== Mus musculus Bag1, BAG family molecular chaperone regulator 1 ==

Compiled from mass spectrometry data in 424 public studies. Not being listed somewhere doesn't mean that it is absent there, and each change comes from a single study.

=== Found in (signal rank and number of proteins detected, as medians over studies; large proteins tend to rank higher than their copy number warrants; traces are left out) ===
somites  rank 1000 of 7500 (1 study)
anterior presomitic mesoderm  rank 1200 of 7500 (1 study)
spermatocytes  rank 1200 of 7000 (1 study)
posterior presomitic mesoderm  rank 1200 of 7400 (1 study)
sperm  rank 1000 of 4200 (3 studies, 770 to 1400)
diaphragm  rank 1300 of 6100 (1 study)
B16 cells  rank 1300 of 5600 (1 study)
spermatogonia  rank 1400 of 5900 (2 studies, 1200 to 1700)
cultured microglia  rank 1600 of 7000 (1 study)
lymph node T cells  rank 1700 of 7000 (1 study)
microglia  rank 1600 of 6100 (8 studies, middle half 970 to 2000)
mammary tumor cells  rank 1100 of 2700 (1 study)
cortical astrocytes  rank 1700 of 6500 (1 study)
MH22a cells  rank 1700 of 6300 (1 study)
natural killer cells  rank 1500 of 4600 (1 study)
B16-F10 cells  rank 1900 of 7400 (1 study)
Hoxb8-derived macrophages  rank 1500 of 4300 (1 study)
fetal liver HSPCs  rank 1400 of 3800 (1 study)
intestine  rank 1800 of 6000 (4 studies, 1300 to 3000)
N9 microglia  rank 1900 of 6300 (1 study)
round spermatids  rank 1900 of 6100 (2 studies, 1700 to 2000)
inhibitory forebrain neurons  rank 1500 of 3800 (1 study)
preCFU-E bone marrow progenitors  rank 1600 of 4400 (1 study)
preosteoclasts  rank 1800 of 5600 (1 study)
ovary  rank 2000 of 6900 (2 studies, 2000 to 2100)
bone marrow inflammatory monocytes  rank 2000 of 6700 (1 study)
Paneth cells  rank 1700 of 4600 (1 study)
renal proximal tubule cells  rank 1100 of 2000 (1 study)
lens fiber cells  rank 1200 of 2300 (1 study)
cortical GFP-negative cells  rank 1600 of 3900 (2 studies, 1200 to 2000)
Paneth cells (Mus musculus with Salmonella enterica)  rank 1700 of 4600 (1 study)
splenic red pulp macrophages  rank 2000 of 6400 (1 study)
testis  rank 1800 of 5200 (9 studies, middle half 1400 to 2100)
small intestine  rank 2000 of 6000 (2 studies, 1600 to 2400)
NSC-34 cells  rank 2000 of 6300 (1 study)
hematopoietic progenitor cells  rank 2100 of 6600 (1 study)
embryo head  rank 2200 of 7400 (1 study)
spleen B cells  rank 2000 of 5900 (2 studies)
forepaw  rank 1500 of 3500 (1 study)
skin fibroblasts  rank 1900 of 5400 (1 study)
neocortex  rank 1900 of 5100 (1 study)
paw skin  rank 2200 of 6900 (2 studies, 1800 to 2500)
preMegE bone marrow progenitors  rank 1700 of 4200 (1 study)
primary myoblasts  rank 2000 of 6000 (1 study)
C2C12 myotubes  rank 1600 of 3600 (3 studies, 1300 to 3600)
granulosa cells  rank 1500 of 3200 (1 study)
lung neutrophils  rank 1700 of 4200 (1 study)
alveolar type 2 cells  rank 1600 of 3700 (1 study)
CD4+ T cells  rank 2300 of 7100 (7 studies, 1500 to 2500)
jejunum  rank 2400 of 7600 (2 studies, 1800 to 2900)
reticulocytes  rank 1200 of 2000 (1 study)
pancreatic cancer organoids  rank 2000 of 5100 (1 study)
ear dermis  rank 1200 of 2000 (1 study)
lung adenocarcinoma cells  rank 2000 of 5500 (1 study)
colon epithelium (Mus musculus with Citrobacter rodentium)  rank 2200 of 6300 (1 study)
lung  rank 2200 of 6000 (16 studies, middle half 1900 to 2500)
cardiac outflow tract  rank 2200 of 6200 (1 study)
liver sinusoidal endothelial cells  rank 2300 of 6500 (1 study)
cortical neurons  rank 2200 of 6000 (5 studies, 1600 to 3700)
reprogrammed hepatocytes  rank 1700 of 3800 (1 study)
macrophages  rank 2100 of 5500 (2 studies, 1800 to 2300)
mast cells  rank 2300 of 6600 (1 study)
embryonic cerebral cortex  rank 2200 of 6200 (2 studies, 1900 to 2600)
pericytes  rank 2000 of 5000 (1 study)
blood basophils  rank 1800 of 3700 (1 study)
gonadal adipose tissue  rank 2300 of 6400 (1 study)
cortical neurons (Mus musculus with West Nile virus)  rank 2000 of 4800 (1 study)
B cells  rank 2300 of 6000 (3 studies, 1700 to 2300)
Hepa 1-6 cells  rank 2300 of 6100 (2 studies, 2300 to 2400)
AML12 cells  rank 1900 of 4100 (3 studies, 1200 to 3300)
Th2 cells  rank 2500 of 7200 (2 studies, 2000 to 3000)
sublingual gland  rank 1900 of 3900 (1 study)
kidney tubules  rank 2300 of 6100 (2 studies, 2300 to 2400)
colon (Mus musculus with Citrobacter rodentium)  rank 2100 of 4700 (1 study)
lens  rank 1700 of 3100 (2 studies, 1600 to 1700)
activated splenocytes  rank 2200 of 5000 (1 study)
C2C12 cells  rank 2400 of 6100 (2 studies, 2100 to 2600)
epididymal white adipose tissue  rank 2300 of 5500 (4 studies, 1300 to 3400)
calvarial osteoblasts  rank 2100 of 4800 (1 study)
muscle-tendon junction  rank 1800 of 3400 (1 study)
spinal cord stem cell cultures  rank 2200 of 4900 (1 study)
thymus  rank 2800 of 7800 (3 studies, 1500 to 3400)
spleen  rank 2500 of 6600 (11 studies, middle half 2100 to 2800)
3T3-L1 adipocytes  rank 1700 of 3000 (1 study)
glomerulus  rank 2200 of 5100 (4 studies, 1600 to 3500)
gonadal white adipocytes  rank 2800 of 7600 (1 study)
bone marrow  rank 2500 of 6200 (3 studies, 1600 to 4000)
bone marrow-derived macrophages  rank 2500 of 6200 (7 studies, 1700 to 3600)
lung fibroblasts  rank 2700 of 7100 (1 study)
pancreatic islets  rank 2700 of 7200 (4 studies, 1900 to 3600)
marginal zone B cells  rank 2300 of 4900 (1 study)
splenic marginal zone B cells  rank 2300 of 4900 (1 study)
back skin  rank 1900 of 3600 (1 study)
peritoneal macrophages  rank 2700 of 6800 (1 study)
lineage-negative bone marrow cells  rank 2100 of 4000 (1 study)
soleus muscle  rank 2300 of 4900 (4 studies, 1800 to 2800)
large intestine  rank 2800 of 7300 (1 study)
peritoneal exudate cells  rank 2300 of 4700 (1 study)
naive CD8+ T cells  rank 2300 of 4700 (2 studies, 2000 to 2500)
MutuDC cells  rank 2700 of 6400 (1 study)
colon  rank 2600 of 6100 (6 studies, 1500 to 2700)
skeletal muscle  rank 2000 of 3700 (6 studies, 1500 to 2900)
AML cells  rank 2500 of 5600 (1 study)
embryonic fibroblasts  rank 2700 of 6400 (17 studies, middle half 2000 to 3400)
hepatocytes  rank 2600 of 5800 (2 studies, 850 to 4300)
Hoxb8 progenitor cells  rank 2300 of 4800 (1 study)
sciatic nerve  rank 2800 of 6700 (4 studies, 2100 to 3700)
pluripotent stem cells  rank 2900 of 7000 (1 study)
peripheral nerve  rank 1900 of 2900 (1 study)
brown adipose tissue  rank 2600 of 6000 (5 studies, 2500 to 4600)
heart left ventricle  rank 2200 of 4200 (3 studies, 1800 to 3300)
kidney  rank 2600 of 5800 (16 studies, middle half 2300 to 2900)
neural retina  rank 2700 of 6200 (2 studies, 2200 to 3300)
muscle  rank 2100 of 3500 (1 study)
peritoneal mast cells  rank 2400 of 4700 (1 study)
forebrain  rank 3000 of 7600 (1 study)
tenocytes  rank 2700 of 6200 (1 study)
RAW264.7 cells (Mus musculus with Streptococcus suis)  rank 1900 of 2800 (1 study)
intestinal epithelial cells  rank 3000 of 7300 (1 study)
bone marrow pro/pre-B cells  rank 2300 of 4200 (1 study)
CD8+ T cells  rank 2900 of 6700 (12 studies, middle half 2300 to 3100)
immortalized bone marrow-derived macrophages  rank 2300 of 4400 (5 studies, 120 to 3200)
IMG microglial cells  rank 3100 of 7700 (2 studies)
RAW264.7 cells  rank 2500 of 5100 (4 studies, 1000 to 3600)
cytotoxic T cells  rank 2900 of 6600 (5 studies, 2400 to 3800)
lung tumor  rank 2500 of 5000 (2 studies, 1700 to 3300)
hepatoma cells  rank 3300 of 8600 (1 study)
left atrium  rank 2600 of 5500 (1 study)
T cells  rank 2800 of 6100 (3 studies, 1900 to 2900)
colon epithelial cells  rank 3000 of 6800 (3 studies, 1500 to 3000)
blood progenitor cells  rank 3300 of 8300 (1 study)
naive CD4+ T cells  rank 2200 of 3800 (1 study)
Ba/F3 cells  rank 2700 of 5700 (1 study)
dorsal root ganglion  rank 3200 of 7900 (3 studies, 2300 to 4600)
LLC cells  rank 2700 of 5500 (1 study)
Th17 cells  rank 2800 of 6000 (1 study)
neuroblastoma tumor  rank 3300 of 8200 (2 studies, 2900 to 3700)
left ventricle  rank 2600 of 4900 (3 studies, 2400 to 3500)
right atrium  rank 2700 of 5500 (1 study)
cortex  rank 3000 of 6700 (1 study)
bone marrow neutrophils  rank 2400 of 4000 (3 studies, 2000 to 2600)
right ventricle  rank 2600 of 5000 (2 studies, 2400 to 2800)
synovial fluid cells  rank 2100 of 3100 (1 study)
fibroblasts  rank 3000 of 6400 (2 studies, 2700 to 3300)
head  rank 2800 of 5800 (1 study)
stomach  rank 3300 of 7700 (3 studies, 2200 to 4000)
bone marrow monocytes  rank 2400 of 4100 (1 study)
liver  rank 2900 of 5900 (42 studies, middle half 2500 to 3400)
activated B cells  rank 3300 of 7800 (2 studies, 3200 to 3400)
iKras PDAC cells  rank 2700 of 5100 (1 study)
spinal cord macrophages  rank 3500 of 8400 (1 study)
immortalized macrophages  rank 2700 of 4900 (1 study)
retina  rank 3000 of 6100 (5 studies, 1900 to 5100)
cerebral cortex  rank 3100 of 6500 (6 studies, 2500 to 4400)
γδT17 cells  rank 3000 of 6100 (1 study)
cortical cultures  rank 2500 of 4200 (1 study)
adipose tissue  rank 3100 of 6500 (1 study)
proximal colon  rank 3000 of 5900 (1 study)
embryonic stem cells  rank 2900 of 5600 (17 studies, middle half 2500 to 3300)
mammary xenograft tumor (Homo sapiens with Mus musculus)  rank 3600 of 8100 (1 study)
ventral tegmental area  rank 2300 of 3200 (1 study)
kidney glomerulus  rank 3700 of 8800 (1 study)
BV-2 cells  rank 3100 of 6200 (3 studies, 2300 to 3200)
heart  rank 2800 of 4700 (15 studies, middle half 2300 to 2900)
subcutaneous white adipose tissue  rank 3100 of 6100 (3 studies, 2500 to 3100)
aorta  rank 2700 of 4400 (3 studies, 2200 to 2700)
submandibular gland  rank 2500 of 3900 (1 study)
muscle stem cells  rank 3100 of 5900 (2 studies, 2900 to 3300)
distal colon  rank 3100 of 6000 (1 study)
neural progenitor cells  rank 2800 of 4600 (2 studies, 1600 to 4000)
gastruloids  rank 3000 of 5000 (1 study)
glomeruli  rank 4100 of 9700 (1 study)
visceral adipose tissue  rank 3300 of 6300 (2 studies, 2400 to 4300)
bEnd.3 cells  rank 3100 of 5300 (2 studies, 2800 to 3300)
subcutaneous adipose tissue  rank 3300 of 6200 (2 studies, 2600 to 4100)
embryo  rank 3100 of 5400 (2 studies, 2800 to 3400)
intestinal organoids  rank 3100 of 5300 (2 studies, 2700 to 3500)
ileum  rank 3300 of 6100 (1 study)
CLU177 cells  rank 2700 of 4100 (1 study)
cecum  rank 2800 of 4200 (1 study)
pancreas  rank 3700 of 7400 (2 studies, 3600 to 3800)
cultured hippocampal neurons  rank 2900 of 4400 (1 study)
Pfa1 cells  rank 2800 of 4100 (1 study)
Neuro-2a cells  rank 3700 of 7200 (2 studies, 3300 to 4200)
MEF cells  rank 3100 of 5100 (1 study)
pancreatic epithelial cells  rank 3300 of 5400 (1 study)
E0771 cells  rank 3500 of 6000 (1 study)
small intestine epithelium  rank 3200 of 4900 (1 study)
NIH-3T3 cells  rank 3500 of 5800 (4 studies, 1800 to 4500)
astrocytes  rank 3700 of 6800 (2 studies, 3000 to 4500)
forearm bone  rank 3700 of 6400 (1 study)
pelvis  rank 3600 of 6100 (1 study)
podocytes  rank 4000 of 7400 (1 study)
ML-1 cells  rank 3900 of 7000 (1 study)
brain  rank 3800 of 6800 (18 studies, middle half 2800 to 4400)
thoracic aorta  rank 4200 of 7900 (1 study)
pancreatic cancer cells  rank 4000 of 7100 (1 study)
cerebellum  rank 3700 of 6000 (5 studies, 350 to 4500)
hippocampal neurons  rank 4300 of 8000 (1 study)
femur  rank 3800 of 6200 (1 study)
midbrain  rank 3500 of 5100 (1 study)
striatum  rank 4200 of 7200 (4 studies, 3200 to 5100)
prefrontal cortex  rank 3700 of 5600 (2 studies, 3200 to 4300)
mini-oocytes  rank 4000 of 6000 (1 study)
thalamus  rank 4800 of 8800 (1 study)
hippocampus  rank 4300 of 6800 (9 studies, middle half 2900 to 4500)
J774A.1 cells  rank 4000 of 5900 (1 study)
brain endothelial cells  rank 5000 of 7200 (1 study)
primary neurons  rank 5700 of 9200 (1 study)

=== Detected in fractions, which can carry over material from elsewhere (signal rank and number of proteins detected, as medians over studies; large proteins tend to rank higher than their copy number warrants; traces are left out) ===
pancreas, soluble fraction  rank 940 of 4000 (1 study)
bone marrow, cytoplasm  rank 1400 of 7300 (1 study)
kidney, nuclear extract  rank 1800 of 7200 (1 study)
gonadal white adipocytes, culture medium  rank 1900 of 6900 (1 study)
embryonic stem cells, chromatin  rank 2200 of 7900 (1 study)
brain microvessels, microvascular fragments  rank 2700 of 9100 (1 study)

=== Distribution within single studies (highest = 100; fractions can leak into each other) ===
thymus 100, spleen 65, lung 25, kidney 11
microglia 100, cultured microglia 45, BV-2 cells 25
gonadal adipose tissue 100, subcutaneous white adipose tissue 94, small intestine 88, skeletal muscle 88, down to spleen 39
paw skin 100, sciatic nerve 93, dorsal spinal cord 61, dorsal root ganglion 48
fractions of neural stem cells: cytosol 100, whole 52, nucleus 40

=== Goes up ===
B cells purified from lymph nodes of adult C57BL/6 mice | anti-CD40 (40 h) vs naive | 2.2× (n=3)
corpus callosum of mice | lysolecithin lesion at 7 dpi vs no injection | 1.7× (n=4)
corpus callosum of mice | lysolecithin lesion at 14 dpi vs no injection | 1.6× (n=5)
chromatin purified by SPACE from 46C mouse embryonic stem cells | 2i + LIF medium vs serum + LIF medium | 1.6× (n=2)
mouse embryonic stem cell-derived gastruloids | 48 h vs 0 h | 1.5× (n=3)
mouse embryonic stem cell-derived gastruloids | 72 h vs 0 h | 1.8× (n=3)
mouse embryonic stem cell-derived gastruloids | 120 h vs 0 h | 1.5× (n=3)
immortalized mouse macrophages (wild type) | LPS (24 h) vs untreated | 1.5× (n=3)
inguinal white adipose tissue of adult male C57BL/6J mice | high-fat diet-induced obesity vs chow-fed control | 1.8× (n=5)
whole lenses of postnatal day 30 C57BL/6J mice vs whole lenses of postnatal day 1 C57BL/6J mice | postnatal day 30 vs postnatal day 1, wild type | 1.5× (n=3)
livers of adult female mice after 24 h fasting | hepatocyte Tsc1 knockout with RagA GTP vs wild type | 1.4× (n=4)
cytoplasmic fraction of livers from 3-month-old C57BL/6 mice | hepatocyte-specific Atg7 knockout vs control | 2.5×
cytoplasmic fraction of livers from 3-month-old C57BL/6 mice | hepatocyte Atg7 knockout with p62 S351A vs control | 2.6×
cytoplasmic fraction of livers from 3-month-old C57BL/6 mice | hepatocyte Atg7 knockout with p62 T352A vs control | 1.8×
quiescent primary lung fibroblasts from mice, grown to confluence in culture | 32 °C vs 37 °C, both in 350 mOsm/l medium | 1.4× (n=2)
cultured primary mouse mast cells | IL-4 vs untreated | 1.5× (n=4)
cultured primary mouse mast cells | IgE and IL-4 vs untreated | 1.5× (n=4)

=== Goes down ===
3T3-L1 adipocytes differentiated in culture | Lactobacillus reuteri lysate vs untreated, day 8 of differentiation | 1.9× (n=4)
brain of C57BL/6J mice | 4 weeks vs 1 week of age | 2.6× (n=9)
interscapular brown adipose tissue of mice | high-fat diet vs normal chow diet | 1.3× (n=4)
primary CD4+ T cells from mice transduced with an empty vector | CD3/CD28 activation for 48 h vs non-stimulated, empty vector | 1.8× (n=4)
mouse embryonic fibroblasts and early iPSC colonies during reprogramming with Yamanaka factors | CYLD-deficient vs wild-type, day 3 of reprogramming | 1.8× (n=3)
mouse embryonic fibroblasts and early iPSC colonies during reprogramming with Yamanaka factors | CYLD-deficient vs wild-type, day 4 of reprogramming | 1.8× (n=3)
neutrophils differentiated from mouse Hoxb8 cells for 4 days vs mouse Hoxb8 cell-derived progenitors, before differentiation | day 4 neutrophils vs day 0 progenitors, control cells | 2× (n=3)
kidney of adult male C57Bl6 mice | 30% caloric restriction vs ad libitum feeding, both with vehicle | quantified only in ad libitum (n=5)
kidney of C57BL/6J mice | 4 weeks vs 1 week of age | 1.7× (n=10)
liver of C57BL/6J mice | 4 weeks vs 1 week of age | 2.1× (n=10)
mouse embryonic fibroblast (MEF) cells | osmotic stress (sucrose 450 mosm/L, 24 h) vs control medium, both mock transfected | 1.7× (n=5)
mouse embryonic fibroblast (MEF) cells | osmotic stress (sucrose 450 mosm/L, 24 h) vs control medium, both Bpgm knockdown | 1.6× (n=5)
NIH3T3 mouse fibroblast stable clones expressing human Erk1 | day 3 vs day 1 after plating, wild-type Erk1 | 5.8× (n=3)
primary hepatocytes isolated from liver of adult male C57BL/6NTac mice and 2D-cultured vs liver of adult male C57BL/6NTac mice | 24 h 2D culture of primary hepatocytes vs whole liver | 2× (n=8)
sorted blood reticulocytes of mice | Maea conditional knockout (Vav1-Cre) vs wild type | 1.3× (n=2)

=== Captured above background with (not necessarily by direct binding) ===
anti-FLAG pull-downs from Atg7 knockout mouse embryonic fibroblasts | ATG7(2) pull-down vs empty vector pull-down | quantified only in ATG7(2) bait (n=3)
biotinylated proteins captured from hippocampal CA1 pyramidal neurons of mice | Homer1 intrabody-TurboID vs control TurboID | quantified only in Homer1-TurboID (n=4)

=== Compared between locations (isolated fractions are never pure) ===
Mus musculus | GFP-positive interneurons vs GFP-negative cells, both sham | 2.1× higher (n=6)
Mus musculus | kidney vs brain | 1.5× higher (n=2)
Mus musculus nuclear extract | kidney vs liver, ZT4 | 4.5× higher (n=3)
Mus musculus nuclear extract | kidney vs liver, ZT7 | 2.1× higher (n=3)
Mus musculus nuclear extract | lung vs liver, ZT7 | 2.4× higher (n=3)
mouse neural stem cells | nucleus vs cytosol | 2.6× lower (n=4)